## NP_001182483.1 – serine/arginine-rich splicing factor 3, Gallus gallus

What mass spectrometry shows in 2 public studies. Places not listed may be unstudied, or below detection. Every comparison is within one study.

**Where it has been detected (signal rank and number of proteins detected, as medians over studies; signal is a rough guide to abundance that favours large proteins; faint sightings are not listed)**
- DF-1 cells (Gallus gallus with Infectious bursal disease virus) | no. 670 of 2900 (1 study)
- DF-1 cells | no. 760 of 2800 (1 study)
- egg tooth | no. 630 of 1400 (1 study)
- upper beak epithelium | no. 690 of 1500 (1 study)